Title: Endogenous peptides in human cerebrospinal fluid from ALS and control patients (rows 1–225 of 900)

Cerebrospinal fluid from people with amyotrophic lateral sclerosis (ALS) and from patients without a neurodegenerative disease was analysed for naturally occurring peptides. Peptides were separated from intact proteins with a molecular-weight cut-off filter and measured without any enzymatic digestion. Each one was then assigned to the protein it came from. The two patient groups are pooled here, so the list describes the CSF peptidome in general, not disease differences.

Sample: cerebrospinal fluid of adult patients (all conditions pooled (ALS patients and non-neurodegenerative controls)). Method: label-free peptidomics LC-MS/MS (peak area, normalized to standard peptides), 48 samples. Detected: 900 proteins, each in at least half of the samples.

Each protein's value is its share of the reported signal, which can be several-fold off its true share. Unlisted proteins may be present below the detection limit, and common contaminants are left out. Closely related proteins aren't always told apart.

1. Neurosecretory protein VGF (VGF) [O15240]  16%
2. Secretogranin-1 (CHGB) [P05060]  11%
3. Alpha-2-HS-glycoprotein (AHSG) [P02765]  9.9%
4. Neuroendocrine protein 7B2 (SCG5) [P05408]  8.5%
5. Osteopontin (SPP1) [P10451]  6.5%
6. Albumin (ALB) [P02768]  4.6%
7. Thymosin beta-4 (TMSB4X) [P62328]  3.9%
8. Secretogranin-3 (SCG3) [Q8WXD2]  3.5%
9. Chromogranin-A (CHGA) [P10645]  2.8%
10. Fibrinogen alpha chain (FGA) [P02671]  2.7%
11. Integral membrane protein 2B (ITM2B) [Q9Y287]  2.1%
12. Calsyntenin-1 (CLSTN1) [O94985]  1.9%
13. Augurin (ECRG4) [Q9H1Z8]  1.8%
14. Testican-1 (SPOCK1) [Q08629]  1.4%
15. Cholecystokinin (CCK) [P06307]  1.3%
16. CD99 antigen (CD99) [P14209]  1.1%
17. Alpha-1-antitrypsin (SERPINA1) [P01009]  1%
18. Immunoglobulin gamma-1 heavy chain (P0DOX5)  0.94%
19. Serotransferrin (TF) [P02787]  0.94%
20. Secretogranin-2 (SCG2) [P13521]  0.91%
21. Cystatin-C (CST3) [P01034]  0.87%
22. Beta-2-microglobulin (B2M) [P61769]  0.86%
23. ProSAAS (PCSK1N) [Q9UHG2]  0.82%
24. Amyloid beta precursor like protein 2 (APLP2) [Q06481]  0.8%
25. Complement C3 (C3) [P01024]  0.63%
26. Apolipoprotein D (APOD) [P05090]  0.62%
27. C-type natriuretic peptide (NPPC) [P23582]  0.62%
28. Proenkephalin-A (PENK) [P01210]  0.57%
29. Superoxide dismutase [Cu-Zn] (SOD1) [P00441]  0.51%
30. Prostaglandin-H2 D-isomerase (PTGDS) [P41222]  0.51%
31. Amyloid beta precursor like protein 1 (APLP1) [P51693]  0.5%
32. Amyloid-beta precursor protein (APP) [P05067]  0.4%
33. Immunoglobulin kappa light chain (P0DOX7)  0.37%
34. Calsyntenin-3 (CLSTN3) [Q9BQT9]  0.32%
35. Immunoglobulin lambda constant 2 (IGLC2) [P0DOY2]  0.28%
36. Complement C4-B (C4B) [P0C0L5]  0.27%
37. SPARC-like protein 1 (SPARCL1) [Q14515]  0.27%
38. Xylosyltransferase 1 (XYLT1) [Q86Y38]  0.25%
39. Prosaposin receptor GPR37 (GPR37) [O15354]  0.23%
40. G-protein coupled receptor 37-like 1 (GPR37L1) [O60883]  0.22%
41. Phospholemman (FXYD1) [O00168]  0.19%
42. Putative transmembrane protein INAFM1 (INAFM1) [C9JVW0]  0.19%
43. Ribonuclease pancreatic (RNASE1) [P07998]  0.17%
44. Gelsolin (GSN) [P06396]  0.17%
45. Protein lifeguard 2 (FAIM2) [Q9BWQ8]  0.16%
46. Sodium/potassium/calcium exchanger 2 (SLC24A2) [Q9UI40]  0.16%
47. Integral membrane protein 2C (ITM2C) [Q9NQX7]  0.15%
48. Transthyretin (TTR) [P02766]  0.14%
49. Major prion protein (PRNP) [P04156]  0.13%
50. Thymosin beta-10 (TMSB10) [P63313]  0.13%
51. Apolipoprotein E (APOE) [P02649]  0.13%
52. SPARC (SPARC) [P09486]  0.12%
53. Pro-adrenomedullin (ADM) [P35318]  0.12%
54. Receptor-type tyrosine-protein phosphatase zeta (PTPRZ1) [P23471]  0.11%
55. Cocaine- and amphetamine-regulated transcript protein (CARTPT) [Q16568]  0.11%
56. FXYD domain-containing ion transport regulator 6 (FXYD6) [Q9H0Q3]  0.11%
57. Fibrinogen beta chain (FGB) [P02675]  0.11%
58. Immunoglobulin lambda constant 3 (IGLC3) [P0DOY3]  0.1%
59. C-X-C motif chemokine 16 (CXCL16) [Q9H2A7]  0.099%
60. Insulin-like growth factor-binding protein 7 (IGFBP7) [Q16270]  0.096%
61. CD99 antigen-like protein 2 (CD99L2) [Q8TCZ2]  0.086%
62. Matrix Gla protein (MGP) [P08493]  0.075%
63. Receptor-type tyrosine-protein phosphatase N2 (PTPRN2) [Q92932]  0.074%
64. Pro-neuropeptide Y (NPY) [P01303]  0.071%
65. Kininogen-1 (KNG1) [P01042]  0.068%
66. Solute carrier family 12 member 5 (SLC12A5) [Q9H2X9]  0.067%
67. Ribonuclease T2 (RNASET2) [O00584]  0.065%
68. Nucleobindin-1 (NUCB1) [Q02818]  0.063%
69. Neuronal vesicle trafficking-associated protein 1 (NSG1) [P42857]  0.06%
70. Mannosyl-oligosaccharide 1,2-alpha-mannosidase IA (MAN1A1) [P33908]  0.059%
71. Antithrombin-III (SERPINC1) [P01008]  0.056%
72. Brain acid soluble protein 1 (BASP1) [P80723]  0.056%
73. Sortilin (SORT1) [Q99523]  0.056%
74. Platelet-derived growth factor subunit A (PDGFA) [P04085]  0.055%
75. Pituitary adenylate cyclase-activating polypeptide (ADCYAP1) [P18509]  0.055%
76. ATP-binding cassette sub-family A member 2 (ABCA2) [Q9BZC7]  0.055%
77. DOMON domain-containing protein FRRS1L (FRRS1L) [Q9P0K9]  0.055%
78. Dickkopf-related protein 3 (DKK3) [Q9UBP4]  0.053%
79. Haptoglobin-related protein (HPR) [P00739]  0.053%
80. Adherens junction-associated protein 1 (AJAP1) [Q9UKB5]  0.052%
81. Receptor-type tyrosine-protein phosphatase-like N (PTPRN) [Q16849]  0.05%
82. Testican-2 (SPOCK2) [Q92563]  0.048%
83. Progranulin (GRN) [P28799]  0.047%
84. Cell adhesion molecule 3 (CADM3) [Q8N126]  0.042%
85. Brevican core protein (BCAN) [Q96GW7]  0.042%
86. Cadherin-2 (CDH2) [P19022]  0.04%
87. Creatine kinase B-type (CKB) [P12277]  0.039%
88. Secreted frizzled-related protein 4 (SFRP4) [Q6FHJ7]  0.038%
89. Protein AMBP (AMBP) [P02760]  0.038%
90. Contactin-associated protein-like 4 (CNTNAP4) [Q9C0A0]  0.037%
91. Lysosomal alpha-glucosidase (GAA) [P10253]  0.036%
92. Neuroblastoma suppressor of tumorigenicity 1 (NBL1) [P41271]  0.035%
93. Golgi membrane protein 1 (GOLM1) [Q8NBJ4]  0.035%
94. Peptidyl-glycine alpha-amidating monooxygenase (PAM) [P19021]  0.035%
95. Insulin-like growth factor-binding protein 6 (IGFBP6) [P24592]  0.035%
96. Beta-1,3-N-acetylglucosaminyltransferase lunatic fringe (LFNG) [Q8NES3]  0.035%
97. Ubiquitin-ribosomal protein eL40 fusion protein (UBA52) [P62987]  0.034%
98. Myelin-oligodendrocyte glycoprotein (MOG) [Q16653]  0.033%
99. Plexin domain-containing protein 2 (PLXDC2) [Q6UX71]  0.033%
100. Phosphoinositide-3-kinase-interacting protein 1 (PIK3IP1) [Q96FE7]  0.033%
101. Serum amyloid A-4 protein (SAA4) [P35542]  0.033%
102. Integral membrane protein 2A (ITM2A) [O43736]  0.033%
103. Putative transmembrane protein INAFM2 (INAFM2) [P0DMQ5]  0.032%
104. Cathepsin B (CTSB) [P07858]  0.032%
105. Cadherin-19 (CDH19) [Q9H159]  0.032%
106. Cell growth regulator with EF hand domain protein 1 (CGREF1) [Q99674]  0.031%
107. Cell adhesion molecule 1 (CADM1) [Q9BY67]  0.031%
108. Neogenin (NEO1) [Q92859]  0.031%
109. VPS10 domain-containing receptor SorCS3 (SORCS3) [Q9UPU3]  0.03%
110. Neuronal vesicle trafficking-associated protein 2 (NSG2) [Q9Y328]  0.03%
111. Neuroendocrine convertase 2 (PCSK2) [P16519]  0.029%
112. Contactin-1 (CNTN1) [Q12860]  0.029%
113. Ly-6/neurotoxin-like protein 1 (LYNX1) [P0DP58]  0.029%
114. Insulin-like growth factor 2 (IGF2) [P01344]  0.028%
115. Neural cell adhesion molecule 1 (NCAM1) [P13591]  0.028%
116. Cadherin EGF LAG seven-pass G-type receptor 2 (CELSR2) [Q9HCU4]  0.028%
117. Apolipoprotein A-I (APOA1) [P02647]  0.027%
118. Synaptotagmin-4 (SYT4) [Q9H2B2]  0.027%
119. Complexin-2 (CPLX2) [Q6PUV4]  0.026%
120. Metabotropic glycine receptor (GPR158) [Q5T848]  0.026%
121. Osteocalcin (BGLAP) [P02818]  0.026%
122. Prothrombin (F2) [P00734]  0.026%
123. Vitronectin (VTN) [P04004]  0.025%
124. Beta-2-glycoprotein 1 (APOH) [P02749]  0.025%
125. Retinol-binding protein 4 (RBP4) [P02753]  0.025%
126. Neuroendocrine convertase 1 (PCSK1) [P29120]  0.024%
127. Protransforming growth factor alpha (TGFA) [P01135]  0.024%
128. Scrapie-responsive protein 1 (SCRG1) [O75711]  0.023%
129. Hemopexin (HPX) [P02790]  0.023%
130. Insulin-like growth factor-binding protein 5 (IGFBP5) [P24593]  0.022%
131. Serine/threonine-protein kinase LMTK3 (LMTK3) [Q96Q04]  0.022%
132. Proline-rich transmembrane protein 2 (PRRT2) [Q7Z6L0]  0.022%
133. Ubiquinol-cytochrome c reductase complex assembly factor 4 (UQCC4) [Q4G0I0]  0.022%
134. Interleukin-6 receptor subunit beta (IL6ST) [P40189]  0.021%
135. Hyaluronan and proteoglycan link protein 2 (HAPLN2) [Q9GZV7]  0.021%
136. Protein FAM3C (FAM3C) [Q92520]  0.02%
137. Hepatic and glial cell adhesion molecule (HEPACAM) [Q14CZ8]  0.02%
138. Integrin alpha-7 (ITGA7) [Q13683]  0.019%
139. Zona pellucida sperm-binding protein 2 (ZP2) [Q05996]  0.019%
140. Fibrillin-1 (FBN1) [P35555]  0.019%
141. Brorin (VWC2) [Q2TAL6]  0.019%
142. Insulin-like growth factor-binding protein 2 (IGFBP2) [P18065]  0.018%
143. Immunoglobulin kappa variable 3-20 (IGKV3-20) [P01619]  0.018%
144. Tumor necrosis factor ligand superfamily member 12 (TNFSF12) [O43508]  0.018%
145. Immunoglobulin heavy constant gamma 4 (IGHG4) [P01861]  0.018%, found in 47 of 48
146. Corticoliberin (CRH) [P06850]  0.018%
147. CD166 antigen (ALCAM) [Q13740]  0.017%
148. Transmembrane gamma-carboxyglutamic acid protein 1 (PRRG1) [O14668]  0.017%
149. Seipin (BSCL2) [Q96G97]  0.017%
150. Inter-alpha-trypsin inhibitor heavy chain H5 (ITIH5) [Q86UX2]  0.017%
151. Mediator of RNA polymerase II transcription subunit 19 (MED19) [A0JLT2]  0.017%
152. Alpha-1-antichymotrypsin (SERPINA3) [P01011]  0.016%
153. Cadherin-6 (CDH6) [P55285]  0.016%
154. Calsyntenin-2 (CLSTN2) [Q9H4D0]  0.016%
155. NPC intracellular cholesterol transporter 2 (NPC2) [P61916]  0.016%
156. Fibrinogen gamma chain (FGG) [P02679]  0.016%
157. Membrane-associated progesterone receptor component 1 (PGRMC1) [O00264]  0.016%
158. Kallikrein-6 (KLK6) [Q92876]  0.016%
159. N-acetylglucosamine-1-phosphodiester alpha-N-acetylglucosaminidase (NAGPA) [Q9UK23]  0.016%
160. Tachykinin-3 (TAC3) [Q9UHF0]  0.016%
161. Serine protease HTRA1 (HTRA1) [Q92743]  0.015%
162. Somatostatin (SST) [P61278]  0.015%
163. Synaptotagmin-7 (SYT7) [O43581]  0.015%
164. Neuromodulin (GAP43) [P17677]  0.015%
165. Vimentin (VIM) [P08670]  0.015%
166. Sulfhydryl oxidase 1 (QSOX1) [O00391]  0.015%
167. Mimecan (OGN) [P20774]  0.015%
168. Cathepsin F (CTSF) [Q9UBX1]  0.014%
169. Apolipoprotein A-IV (APOA4) [P06727]  0.014%
170. Polymeric immunoglobulin receptor (PIGR) [P01833]  0.014%
171. Vascular endothelial growth factor A, long form (VEGFA) [P15692]  0.014%
172. Leishmanolysin-like peptidase (LMLN) [Q96KR4]  0.014%
173. Salivary acidic proline-rich phosphoprotein 1/2 (PRH1) [P02810]  0.014%
174. Fibronectin (FN1) [P02751]  0.013%
175. Hepcidin (HAMP) [P81172]  0.013%
176. Complexin-1 (CPLX1) [O14810]  0.013%
177. Macrophage colony-stimulating factor 1 (CSF1) [P09603]  0.012%
178. Autotaxin (ENPP2) [Q13822]  0.012%
179. Proline-rich transmembrane protein 1 (PRRT1) [Q99946]  0.012%
180. Disintegrin and metalloproteinase domain-containing protein 10 (ADAM10) [O14672]  0.012%
181. Furin (FURIN) [P09958]  0.011%
182. Prepronociceptin (PNOC) [Q13519]  0.011%
183. Microfibrillar-associated protein 5 (MFAP5) [Q13361]  0.011%
184. Tyrosine-protein kinase STYK1 (STYK1) [Q6J9G0]  0.011%
185. Synaptic vesicle membrane protein VAT-1 homolog-like (VAT1L) [Q9HCJ6]  0.011%
186. Complement C1q tumor necrosis factor-related protein 4 (C1QTNF4) [Q9BXJ3]  0.011%
187. Neural cell adhesion molecule L1-like protein (CHL1) [O00533]  0.01%
188. Carbohydrate sulfotransferase 8 (CHST8) [Q9H2A9]  0.01%
189. Dihydropyrimidinase-related protein 2 (DPYSL2) [Q16555]  0.01%
190. Receptor-type tyrosine-protein phosphatase R (PTPRR) [Q15256]  0.01%
191. Protocadherin Fat 2 (FAT2) [Q9NYQ8]  0.01%
192. Slit homolog 2 protein (SLIT2) [O94813]  0.01%
193. Collagen alpha-1(XVIII) chain (COL18A1) [P39060]  0.0099%
194. Synapsin-1 (SYN1) [P17600]  0.0099%
195. Gamma-synuclein (SNCG) [O76070]  0.0097%
196. Zinc transporter ZIP12 (SLC39A12) [Q504Y0]  0.0096%
197. Stathmin (STMN1) [P16949]  0.0093%
198. Latent-transforming growth factor beta-binding protein 1 (LTBP1) [Q14766]  0.0093%
199. Neuronal pentraxin receptor (NPTXR) [O95502]  0.0092%
200. Reticulon-4 (RTN4) [Q9NQC3]  0.0089%
201. Neurensin-2 (NRSN2) [Q9GZP1]  0.0089%
202. Putative divalent cation/proton antiporter TMEM165 (TMEM165) [Q9HC07]  0.0087%
203. DDRGK domain-containing protein 1 (DDRGK1) [Q96HY6]  0.0085%
204. Inter-alpha-trypsin inhibitor heavy chain H4 (ITIH4) [Q14624]  0.0085%
205. Angiotensinogen (AGT) [P01019]  0.0084%
206. Lysozyme C (LYZ) [P61626]  0.0083%
207. Cadherin-20 (CDH20) [Q9HBT6]  0.0082%
208. Semaphorin-6A (SEMA6A) [Q9H2E6]  0.0081%
209. Cadherin-12 (CDH12) [P55289]  0.008%
210. Neurogenic locus notch homolog protein 3 (NOTCH3) [Q9UM47]  0.0079%
211. Proline-rich transmembrane protein 3 (PRRT3) [Q5FWE3]  0.0075%
212. Limbic system-associated membrane protein (LSAMP) [Q13449]  0.0075%
213. Desmoglein-2 (DSG2) [Q14126]  0.0073%
214. Alpha-2-antiplasmin (SERPINF2) [P08697]  0.0072%
215. Aquaporin-4 (AQP4) [P55087]  0.0071%
216. Protein FAM171B (FAM171B) [Q6P995]  0.0071%
217. WW domain-binding protein 2 (WBP2) [Q969T9]  0.007%
218. Immunoglobulin kappa variable 3-11 (IGKV3-11) [P04433]  0.0069%
219. Prosaposin (PSAP) [P07602]  0.0069%
220. Low-density lipoprotein receptor-related protein 11 (LRP11) [Q86VZ4]  0.0068%
221. Spondin-1 (SPON1) [Q9HCB6]  0.0067%
222. Ganglioside GM2 activator (GM2A) [P17900]  0.0067%
223. P-selectin glycoprotein ligand 1 (SELPLG) [Q14242]  0.0067%
224. Protein NDRG4 (NDRG4) [Q9ULP0]  0.0066%
225. BOS complex subunit NOMO1 (NOMO1) [Q15155]  0.0064%

The top of the list is dominated by neurosecretory prohormones and granin-family proteins (VGF, secretogranins 1–3, 7B2, chromogranin A, proSAAS, cholecystokinin, proenkephalin). These are cleaved into peptides inside dense-core secretory vesicles of neurons, and the fragments are released into CSF. Plasma-derived proteins such as fetuin-A, albumin, fibrinogen and immunoglobulins also contribute, reflecting blood-derived CSF content. Values are each protein's share of the summed endogenous peptide signal, not absolute amounts, and they reflect peptide fragments, not the intact parent proteins.